**yhbD (Uncharacterized protein YhbD), Bacillus subtilis [P97032]**

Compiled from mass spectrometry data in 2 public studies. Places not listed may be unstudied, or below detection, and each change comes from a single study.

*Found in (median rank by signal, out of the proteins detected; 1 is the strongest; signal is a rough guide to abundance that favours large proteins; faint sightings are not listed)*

- cultured cells [rank 1200 of 1900 (2 studies, 1100 to 1400)]

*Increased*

- Bacillus subtilis PY79 wild-type cells; 3% ethanol (60 min) vs untreated: 1.7× (n=3)
- Bacillus subtilis PY79 cells with clean deletion of rsbRA-rsbS and all other stressosome components; 3% ethanol (60 min) vs untreated, in stressosome deletion strain: 2.2× (n=3)